# capping protein (actin filament), gelsolin-like b (capg), Danio rerio

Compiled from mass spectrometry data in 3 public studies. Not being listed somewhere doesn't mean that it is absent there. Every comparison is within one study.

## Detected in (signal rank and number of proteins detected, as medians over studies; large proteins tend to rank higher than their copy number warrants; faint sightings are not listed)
  embryo [no. 860 of 7700 (1 study)]
  larva [no. 1400 of 6000 (1 study)]
  atrium [no. 1800 of 5300 (1 study)]
  ventricle [no. 2200 of 5000 (1 study)]